**Chlorocebus sabaeus FERMT2 (Fermitin family member 2) [A0A0D9RR39]**

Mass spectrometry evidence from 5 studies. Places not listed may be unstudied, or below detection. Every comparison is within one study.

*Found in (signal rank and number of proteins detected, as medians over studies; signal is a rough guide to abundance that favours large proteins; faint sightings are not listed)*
- Vero E6 cells (Chlorocebus sabaeus with Severe acute respiratory syndrome coronavirus 2): rank 1700 of 4300 (4 studies, 1000 to 3500)
- COS-7 cells: rank 2400 of 7900 (1 study)
- Vero E6 cells: rank 2900 of 5100 (2 studies, 2000 to 3700)